# Homo sapiens HSD17B1 17-beta-hydroxysteroid dehydrogenase type 1 [P14061]

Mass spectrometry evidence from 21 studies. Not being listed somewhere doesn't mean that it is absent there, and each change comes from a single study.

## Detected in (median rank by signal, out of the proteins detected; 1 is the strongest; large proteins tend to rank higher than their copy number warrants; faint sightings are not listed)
- chorionic villi — rank 160 of 1100 (2 studies, 110 to 220)
- placenta — rank 310 of 1600 (3 studies, 160 to 450)
- BT-20 cells — rank 790 of 6000 (2 studies, 160 to 1400)
- trophoblast stem cells — rank 850 of 5200 (2 studies, 670 to 1000)
- follicular fluid — rank 460 of 980 (1 study)
- placental villi (Homo sapiens with Zika virus) — rank 860 of 3200 (1 study)
- placental villi — rank 920 of 3200 (1 study)
- granulosa cells — rank 1000 of 4000 (4 studies, 820 to 1800)
- placenta barrier model — rank 1800 of 7000 (1 study)
- mammary xenograft tumor (Homo sapiens with Mus musculus) — rank 3400 of 8300 (1 study)

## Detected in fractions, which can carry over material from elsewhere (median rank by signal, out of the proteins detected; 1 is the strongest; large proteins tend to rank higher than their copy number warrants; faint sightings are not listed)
- placenta, culture medium — rank 64 of 490 (1 study)

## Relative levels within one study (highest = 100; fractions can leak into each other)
- BT-20 cells 100, HCC1419 cells 20, T47D cells 16, HCC1143 cells 12, down to CAL-51 cells 9
- BT-20 cells 100, HCC1937 cells 1

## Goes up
- embryoid body differentiation vs undifferentiated stem cells — embryoid bodies differentiated from human HS980 embryonic stem cells vs human HS980 embryonic stem cells — 2.2× (n=3)
- late-stage vs early-stage model — bioprinted 3D vascularized placenta barrier tissue models made from primary human trophoblasts and stroma cells — 2.3× (n=3)

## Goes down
- term vs second trimester gestation — extracellular vesicles isolated from human amniotic fluid — 11× (n=6)